# Actin-related protein 2/3 complex subunit 1A (ENSG00000284292) in Homo sapiens

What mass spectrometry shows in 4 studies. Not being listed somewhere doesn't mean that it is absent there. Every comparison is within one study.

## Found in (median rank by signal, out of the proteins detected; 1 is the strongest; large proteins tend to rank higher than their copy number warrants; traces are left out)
  cultured adipocytes | #400 of 6000 (1 study)
  hESC-derived organoids | #1100 of 7200 (1 study)
  stem cell-derived islets | #1300 of 4700 (1 study)
  subcutaneous adipose tissue | #2000 of 3900 (1 study)